Canis lupus RPL7 (Uncharacterized protein)

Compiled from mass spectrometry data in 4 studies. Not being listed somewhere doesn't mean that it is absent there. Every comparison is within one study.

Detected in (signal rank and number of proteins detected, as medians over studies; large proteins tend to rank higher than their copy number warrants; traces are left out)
SI-6 cells (Canis lupus familiaris with Influenza A virus) [rank 150 of 1300 (1 study)]
MDCK cells (Canis lupus familiaris with Influenza A virus) [rank 160 of 1300 (1 study)]

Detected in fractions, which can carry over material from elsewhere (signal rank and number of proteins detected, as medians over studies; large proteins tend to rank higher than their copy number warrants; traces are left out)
dog uterine stromal cells, extracellular vesicles [rank 44 of 2200 (1 study)]
jejunum, mucus [rank 210 of 3500 (1 study)]
duodenum, mucus [rank 210 of 3300 (1 study)]
cecum, mucus [rank 260 of 2700 (1 study)]
ileum, mucus [rank 280 of 3100 (1 study)]
MDCK cells, extracellular vesicles [rank 170 of 780 (1 study)]
proximal colon, mucus [rank 360 of 3200 (1 study)]
distal colon, mucus [rank 410 of 3600 (1 study)]